## ADD1 (Aldolase_II domain-containing protein) in Gallus gallus

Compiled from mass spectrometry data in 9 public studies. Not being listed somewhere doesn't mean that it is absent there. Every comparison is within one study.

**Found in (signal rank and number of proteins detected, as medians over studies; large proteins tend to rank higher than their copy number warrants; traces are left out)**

- bursa of Fabricius (Gallus gallus with Reticuloendotheliosis virus) | #340 of 5600 (1 study)
- brain | #360 of 6300 (1 study)
- midbrain | #1000 of 5800 (1 study)
- skeletal muscle | #560 of 1000 (1 study)
- chondrogenic micromass culture | #1400 of 5900 (1 study)
- liver | #3200 of 5300 (1 study)
- DT40 cells | #3300 of 5100 (2 studies, 2800 to 3900)

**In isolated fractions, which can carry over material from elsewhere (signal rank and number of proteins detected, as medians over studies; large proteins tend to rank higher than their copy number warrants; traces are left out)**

- DT40 cells, chromatin | #1400 of 5700 (1 study)

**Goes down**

- chondrogenic micromass cultures from chicken embryonic limb bud chondroprogenitor cells | day 15 vs day 1 of chondrogenic culture | 7.2x (n=3)
- chondrogenic micromass cultures from chicken embryonic limb bud chondroprogenitor cells | day 6 vs day 1 of chondrogenic culture | 2.2x (n=3)

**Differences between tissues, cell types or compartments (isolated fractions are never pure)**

- Gallus gallus embryo cells | migrasomes (collagen) vs cell body | 1.7x higher (n=3)